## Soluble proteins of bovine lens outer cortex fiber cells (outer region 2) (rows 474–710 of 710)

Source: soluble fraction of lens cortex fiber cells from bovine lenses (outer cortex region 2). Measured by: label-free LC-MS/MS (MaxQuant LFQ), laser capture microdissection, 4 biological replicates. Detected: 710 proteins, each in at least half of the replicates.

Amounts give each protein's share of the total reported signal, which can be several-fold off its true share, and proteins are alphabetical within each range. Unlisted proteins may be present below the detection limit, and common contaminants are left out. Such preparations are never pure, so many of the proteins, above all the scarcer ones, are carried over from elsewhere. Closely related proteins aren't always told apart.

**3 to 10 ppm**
* CUL3, Cullin 3
* DDX1, ATP-dependent RNA helicase DDX1
* EIF3B, Eukaryotic translation initiation factor 3 subunit B
* GBF1, SEC7 domain-containing protein
* GMPR2, GMP reductase 2
* LCTL, Lactase like
* PAK2, Non-specific serine/threonine protein kinase
* PDLIM5, PDZ and LIM domain 5
* RPS3, Small ribosomal subunit protein uS3
* RPS3A, Small ribosomal subunit protein eS1
* SBDS, Ribosome maturation protein SBDS

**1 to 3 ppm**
* ABCE1, ABCE1 protein
* ADD1, Adducin 1
* AK1, Adenylate kinase isoenzyme 1 [annotated in: cytoplasm]
* ANK3, Ankyrin 3
* AP2B1, AP-1 complex subunit beta-1 [annotated in: cytoplasmic vesicle and clathrin-coated vesicle membrane]
* ARHGAP12, Rho GTPase activating protein 12
* ARPC3, Actin-related protein 2/3 complex subunit 3 [annotated in: cytoplasm and cytoskeleton]
* ATP6V1G1/ATP6V1G2, V-type proton ATPase subunit G 1 [annotated in: apical cell membrane]
* BCAP31, B-cell receptor-associated protein
* BTF3, Transcription factor BTF3
* CACYBP, Calcyclin-binding protein [annotated in: nucleus and cytoplasm]
* CAPN2, Calpain-2 catalytic subunit [annotated in: cytoplasm and cell membrane]
* CAPNS1, Calpain small subunit 1 [annotated in: cytoplasm and cell membrane]
* CAPZA2, F-actin-capping protein subunit alpha-2
* CD2AP, CD2 associated protein
* CDC37, Hsp90 co-chaperone Cdc37 [annotated in: cytoplasm]
* CDH2, Cadherin-2 [annotated in: cell membrane and sarcolemma]
* CELF1, CUGBP Elav-like family member 1
* CMBL, Carboxymethylenebutenolidase homolog
* COMMD9, COMM domain-containing protein 9 [annotated in: nucleus and cytoplasmic vesicle]
* COPB1, Coatomer subunit beta [annotated in: cytoplasm and cytosol]
* COPS3, COP9 signalosome complex subunit 3 [annotated in: cytoplasm and nucleus]
* CRK, CRK proto-oncogene, adaptor protein
* CYB5R3, NADH-cytochrome b5 reductase 3 [annotated in: endoplasmic reticulum and mitochondrion]
* DCTN1, Dynactin subunit 1
* DHDH, Trans-1,2-dihydrobenzene-1,2-diol dehydrogenase
* DNPH1, 2-deoxynucleoside 5-phosphate N-hydrolase 1
* DOCK5, Dedicator of cytokinesis 5
* DST, Uncharacterized protein
* DYNC1I1, Cytoplasmic dynein 1 intermediate chain 1 [annotated in: cytoplasm and chromosome]
* EIF1, Eukaryotic translation initiation factor 1 [annotated in: cytoplasm]
* EIF2S3, Eukaryotic translation initiation factor 2 subunit 3 [annotated in: cytoplasm and cytosol]
* EIF3A, Eukaryotic translation initiation factor 3 subunit A
* EIF3F, Eukaryotic translation initiation factor 3 subunit F
* EIF3G, Eukaryotic translation initiation factor 3 subunit G [annotated in: cytoplasm and nucleus]
* EIF4B, Eukaryotic translation initiation factor 4B
* EIF4E, Eukaryotic translation initiation factor 4E [annotated in: cytoplasm and p-body]
* EIF6, Eukaryotic translation initiation factor 6 [annotated in: cytoplasm and nucleus]
* EML4, EMAP like 4
* ENO3, Beta-enolase [annotated in: cytoplasm]
* ERICH5, Glutamate-rich protein 5
* FGF1, Fibroblast growth factor 1 [annotated in: secreted and cytoplasm]
* G6PD, Glucose-6-phosphate 1-dehydrogenase
* GAMT, Guanidinoacetate N-methyltransferase
* GNAI1, Guanine nucleotide-binding protein G(i) subunit alpha-1 [annotated in: nucleus and cytoplasm]
* GPS1, G protein pathway suppressor 1
* GPX1, Glutathione peroxidase 1 [annotated in: cytoplasm and mitochondrion]
* H2AC20/H2AJ, Histone H2A type 1 [annotated in: nucleus and chromosome]
* HBS1L, HBS1-like protein [annotated in: cytoplasm]
* HNRNPAB, Heterogeneous nuclear ribonucleoprotein A/B
* HNRNPD, Heterogeneous nuclear ribonucleoprotein D
* HNRNPH3, Heterogeneous nuclear ribonucleoprotein H3
* HSPA4, Heat shock 70 kDa protein 4
* HSPA5, Endoplasmic reticulum chaperone BiP [annotated in: endoplasmic reticulum and melanosome]
* KIF1A, Kinesin family member 1A
* KPNA1, Importin subunit alpha-5 [annotated in: cytoplasm and nucleus]
* LASP1, LIM and SH3 domain protein 1 [annotated in: cytoplasm and cell cortex]
* LHPP, Phospholysine phosphohistidine inorganic pyrophosphate phosphatase [annotated in: cytoplasm and nucleus]
* MAP1A, Microtubule associated protein 1A
* MAP1B, Microtubule associated protein 1B
* MKRN2, Probable E3 ubiquitin-protein ligase makorin-2
* MPV17, Mitochondrial inner membrane protein Mpv17 [annotated in: mitochondrion]
* MXRA7, Uncharacterized protein
* NACA, Nascent polypeptide-associated complex subunit alpha [annotated in: cytoplasm and nucleus]
* NDUFS7, NADH dehydrogenase [ubiquinone] iron-sulfur protein 7, mitochondrial [annotated in: mitochondrion]
* NIF3L1, NIF3-like protein 1 [annotated in: cytoplasm and nucleus]
* NMT1, Glycylpeptide N-tetradecanoyltransferase 1 [annotated in: cytoplasm and cytosol]
* NPLOC4, NPL4 homolog, ubiquitin recognition factor
* NRBP1, Nuclear receptor binding protein 1
* NUDT2, Bis(5'-nucleosyl)-tetraphosphatase [asymmetrical]
* OPTN, Optineurin
* P4HB, Protein disulfide-isomerase [annotated in: endoplasmic reticulum and melanosome]
* PAIP1, PAIP1 protein
* PALLD, Palladin, cytoskeletal associated protein
* PCYOX1L, Prenylcysteine oxidase 1-like [annotated in: secreted]
* PDAP1, PDGFA associated protein 1
* PDIA3, Protein disulfide-isomerase A3 [annotated in: endoplasmic reticulum and melanosome]
* PGM1, Phosphoglucomutase-1 [annotated in: cytoplasm]
* PGM2, Phosphoglucomutase 2
* PPA1, Inorganic pyrophosphatase [annotated in: cytoplasm]
* PPME1, Protein phosphatase methylesterase 1
* PPP1R2, Protein phosphatase inhibitor 2
* PPP1R7, Protein phosphatase 1 regulatory subunit 7 [annotated in: nucleus]
* PPP2R2B, Serine/threonine-protein phosphatase 2A 55 kDa regulatory subunit B beta isoform [annotated in: cytoplasm and cytoskeleton]
* PRKACA/PRKACB, cAMP-dependent protein kinase catalytic subunit alpha [annotated in: cytoplasm and cell membrane]
* PRKAG3, 5'-AMP-activated protein kinase subunit gamma-3
* PRXL2B, Prostamide/prostaglandin F synthase [annotated in: cytoplasm and cytosol]
* PSMC1, Proteasome 26S subunit, ATPase 1
* PSMC5, 26S proteasome regulatory subunit 8 [annotated in: cytoplasm and nucleus]
* PSMD14, 26S proteasome regulatory subunit RPN11
* PSMD8, 26S proteasome non-ATPase regulatory subunit 8
* PTGES3, Prostaglandin E synthase 3 [annotated in: cytoplasm]
* PURA, Purine rich element binding protein A
* RAB2A, RAB2A, member RAS oncogene family
* RAB6B, Ras-related protein Rab-6B [annotated in: Golgi and endoplasmic reticulum]
* RAP1GDS1, Rap1 GTPase-GDP dissociation stimulator 1 [annotated in: cytoplasm and cytosol]
* RILPL1, RILP-like protein 1 [annotated in: cytoplasm and cytosol]
* RPL10/RPL10L, Large ribosomal subunit protein uL16 [annotated in: cytoplasm]
* RPL13, Large ribosomal subunit protein eL13 [annotated in: cytoplasm]
* RPL13A, Large ribosomal subunit protein uL13 [annotated in: cytoplasm]
* RPL15, Large ribosomal subunit protein eL15 [annotated in: cytoplasm]
* RPL17, Large ribosomal subunit protein uL22 [annotated in: cytoplasm]
* RPL19, Large ribosomal subunit protein eL19 [annotated in: cytoplasm]
* RPL32, Large ribosomal subunit protein eL32 [annotated in: cytoplasm]
* RPL36A, Large ribosomal subunit protein eL42 [annotated in: cytoplasm]
* RPL6, Large ribosomal subunit protein eL6 [annotated in: cytoplasm and cytosol]
* RPL8, Large ribosomal subunit protein uL2 [annotated in: cytoplasm]
* RPLP0, Large ribosomal subunit protein uL10 [annotated in: nucleus and cytoplasm]
* RPLP1, Large ribosomal subunit protein P1
* RPS10, Small ribosomal subunit protein eS10 [annotated in: cytoplasm and nucleus]
* RPS13, Small ribosomal subunit protein uS15 [annotated in: cytoplasm and nucleus]
* RPS14, Uncharacterized protein
* RPS18, Small ribosomal subunit protein uS13 [annotated in: cytoplasm]
* RPS24, Small ribosomal subunit protein eS24 [annotated in: cytoplasm and nucleus]
* RPS28, Small ribosomal subunit protein eS28 [annotated in: cytoplasm and cytosol]
* RPS4, Small ribosomal subunit protein eS4
* RPS5, Small ribosomal subunit protein uS7 [annotated in: cytoplasm and nucleus]
* RPS6, Small ribosomal subunit protein eS6 [annotated in: cytoplasm and nucleus]
* RPS7, Small ribosomal subunit protein eS7 [annotated in: cytoplasm and cytoskeleton]
* RRM1, Ribonucleoside-diphosphate reductase
* RTCA, RNA 3'-terminal phosphate cyclase [annotated in: nucleus and nucleoplasm]
* RTN4, Reticulon
* RUFY1, Uncharacterized protein
* S100A11, Protein S100
* S100A14, Protein S100-A14 [annotated in: cytoplasm]
* SAR1A/SAR1B, Small COPII coat GTPase SAR1A [annotated in: endoplasmic reticulum and Golgi]
* SCRN3, Secernin-3
* SGTB, Small glutamine rich tetratricopeptide repeat containing beta
* SKIC8, Superkiller complex protein 8 [annotated in: nucleus and cytoplasm]
* SNX3, Sorting nexin-3 [annotated in: early endosome and cytoplasmic vesicle]
* SORD, Sorbitol dehydrogenase [annotated in: mitochondrion and cell projection]
* SPART, Spartin [annotated in: cytoplasm and midbody]
* SQSTM1, Sequestosome 1
* STAT1, Signal transducer and activator of transcription
* STK39, Non-specific serine/threonine protein kinase
* SUGT1, Protein SGT1 homolog [annotated in: cytoplasm and nucleus]
* TAGLN3, Transgelin-3
* TGM2, Protein-glutamine gamma-glutamyltransferase 2 [annotated in: cytoplasm and cytosol]
* TSN, Translin [annotated in: cytoplasm and nucleus]
* TTC1, Tetratricopeptide repeat protein 1
* TUBB6, Tubulin beta-6 chain [annotated in: cytoplasm and cytoskeleton]
* TWF1, Twinfilin-1 [annotated in: cytoplasm and cytoskeleton]
* UBE2M, NEDD8-conjugating enzyme Ubc12
* UBE2O, Ubiquitin conjugating enzyme E2 O
* UFC1, Ubiquitin-fold modifier-conjugating enzyme 1
* UFD1, Ubiquitin recognition factor in ER associated degradation 1
* USP9X, Ubiquitinyl hydrolase 1
* VCL, Metavinculin
* VPS35, Vacuolar protein sorting-associated protein 35 [annotated in: cytoplasm and membrane]
* YBX1, Y-box-binding protein 1 [annotated in: cytoplasm and nucleus]
* ZBTB8OS, Protein archease

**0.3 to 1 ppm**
* ABCF1, ATP binding cassette subfamily F member 1
* ACAT2, Acetyl-CoA acetyltransferase 2
* APRT, Adenine phosphoribosyltransferase [annotated in: cytoplasm]
* ARHGAP10, Rho GTPase-activating protein 10 [annotated in: cytoplasm and perinuclear region]
* ARL6IP5, PRA1 family protein 3 [annotated in: endoplasmic reticulum and cell membrane]
* BANF1, Barrier-to-autointegration factor [annotated in: nucleus and chromosome]
* CAB39, Calcium-binding protein 39 [annotated in: cytoplasm]
* CKAP5, Cytoskeleton associated protein 5
* CLIP2, CAP-Gly domain containing linker protein 2
* COPA, Coatomer subunit alpha [annotated in: cytoplasm and Golgi]
* COPS7A, COP9 signalosome subunit 7A
* CORO2B, Coronin
* CUL4A, Cullin 4A
* DAP, Death-associated protein 1
* DCUN1D1, DCN1-like protein
* DDX3X, RNA helicase
* DNM1L, Dynamin-1-like protein [annotated in: cytoplasm and cytosol]
* DPY30, Protein dpy-30 homolog [annotated in: nucleus and Golgi]
* DSP, Desmoplakin
* EIF1B, Eukaryotic translation initiation factor 1B
* EIF2B1, Translation initiation factor eIF2B subunit alpha [annotated in: cytoplasm and cytosol]
* ENOPH1, Enolase-phosphatase E1 [annotated in: cytoplasm and nucleus]
* EPB41L3, Erythrocyte membrane protein band 4.1 like 3
* FARP1, FERM, ARH/RhoGEF and pleckstrin domain protein 1
* GALK1, Galactokinase
* GAN, Gigaxonin
* GANAB, Glucosidase II alpha subunit
* GET3, ATPase GET3 [annotated in: cytoplasm and endoplasmic reticulum]
* GSTA3, Glutathione transferase
* HGS, Hepatocyte growth factor-regulated tyrosine kinase substrate [annotated in: cytoplasm and early endosome membrane]
* HPRT1, Hypoxanthine-guanine phosphoribosyltransferase [annotated in: cytoplasm]
* HSPA2, Heat shock-related 70 kDa protein 2 [annotated in: cytoplasm and cytoskeleton]
* IAH1, Isoamyl acetate-hydrolyzing esterase 1 homolog
* IPO11, Importin 11
* IVNS1ABP, BTB domain-containing protein
* JUP, Junction plakoglobin [annotated in: cell junction and adherens junction]
* MAGOH/MAGOHB, Protein mago nashi homolog [annotated in: nucleus and cytoplasm]
* MGST3, Glutathione S-transferase 3, mitochondrial [annotated in: mitochondrion]
* MMS19, MMS19 nucleotide excision repair protein homolog [annotated in: nucleus and cytoplasm]
* NEDD8, Ubiquitin-like protein NEDD8 [annotated in: nucleus]
* PAICS, AIR carboxylase
* PDCD6, Programmed cell death 6
* PDIA6, Protein disulfide-isomerase A6
* PGLS, 6-phosphogluconolactonase [annotated in: cytoplasm]
* PSME4, Proteasome activator complex subunit 4 [annotated in: cytoplasm and cytosol]
* PTS, 6-pyruvoyltetrahydropterin synthase
* RAB5C, Ras-related protein Rab-5C [annotated in: cell membrane and early endosome membrane]
* RABGGTA, Geranylgeranyl transferase type-2 subunit alpha
* RPL24, Large ribosomal subunit protein eL24 [annotated in: cytoplasm]
* RPS17, Small ribosomal subunit protein eS17 [annotated in: cytoplasm and nucleus]
* RPS19, Small ribosomal subunit protein eS19 [annotated in: cytoplasm and nucleus]
* RPS23, Small ribosomal subunit protein uS12 [annotated in: cytoplasm and cytosol]
* RTCB, RNA-splicing ligase RtcB homolog [annotated in: nucleus and cytoplasm]
* SEPTIN2, Septin-2 [annotated in: cytoplasm and cytoskeleton]
* SERBP1, SERPINE1 mRNA binding protein 1
* TBCD, Tubulin-specific chaperone D [annotated in: cell junction and tight junction]
* TMOD2, Tropomodulin 2
* TNPO1, Transportin-1 [annotated in: cytoplasm and nucleus]
* TPD52, Uncharacterized protein
* UBA6, Ubiquitin like modifier activating enzyme 6
* USP15, Ubiquitin carboxyl-terminal hydrolase 15 [annotated in: cytoplasm and nucleus]
* USP4, Ubiquitin carboxyl-terminal hydrolase 4 [annotated in: cytoplasm and nucleus]
* ZYX, Zyxin

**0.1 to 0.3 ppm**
* BCKDHB, 2-oxoisovalerate dehydrogenase subunit beta, mitochondrial
* DNAH12, Dynein axonemal heavy chain 12
* EIF3C, Eukaryotic translation initiation factor 3 subunit C
* EPRS1, Glutamyl-tRNA synthetase
* FH, Fumarate hydratase, mitochondrial
* GFUS, GDP-4-keto-6-deoxy-D-mannose-3,5-epimerase-4-reductase
* HERC4, HECT and RLD domain containing E3 ubiquitin protein ligase 4
* HNRNPA2B1, Heterogeneous nuclear ribonucleoproteins A2/B1
* IFIT5, Interferon-induced protein with tetratricopeptide repeats 5
* RPL7A, Large ribosomal subunit protein eL8
* SRP72, Signal recognition particle subunit SRP72

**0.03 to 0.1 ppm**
* AASDHPPT, 4-phosphopantetheinyl transferase